Title: ppiA (Peptidyl-prolyl cis-trans isomerase A) in Mycobacterium tuberculosis

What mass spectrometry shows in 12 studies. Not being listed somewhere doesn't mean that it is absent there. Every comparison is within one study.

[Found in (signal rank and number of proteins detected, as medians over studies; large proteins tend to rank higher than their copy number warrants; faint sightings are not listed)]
cultured cells — no. 46 of 2000 (11 studies, middle half 38 to 120)

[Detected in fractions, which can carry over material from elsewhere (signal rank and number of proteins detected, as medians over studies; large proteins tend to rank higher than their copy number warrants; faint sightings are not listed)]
cultured cells, culture medium — no. 44 of 760 (2 studies, 13 to 75)

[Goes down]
culture filtrate of Mycobacterium tuberculosis clinical isolate S169 cultures | acid stress pH 4.5 vs pH 6.5 | 2.4× (n=3)